**yih1 (Protein IMPACT homolog), Schizosaccharomyces pombe**

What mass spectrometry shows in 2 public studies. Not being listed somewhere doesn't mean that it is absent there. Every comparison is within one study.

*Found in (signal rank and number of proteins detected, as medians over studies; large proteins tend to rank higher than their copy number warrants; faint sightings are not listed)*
- cultured cells	no. 2500 of 3600 (1 study)

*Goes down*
- Schizosaccharomyces pombe whole-cell lysates | phosphate-free medium for 8 h vs before starvation | 1.5-fold
- Schizosaccharomyces pombe whole-cell lysates | phosphate-free medium for 12 h vs before starvation | 1.8-fold
- Schizosaccharomyces pombe whole-cell lysates | phosphate-free medium for 24 h vs before starvation | 2.5-fold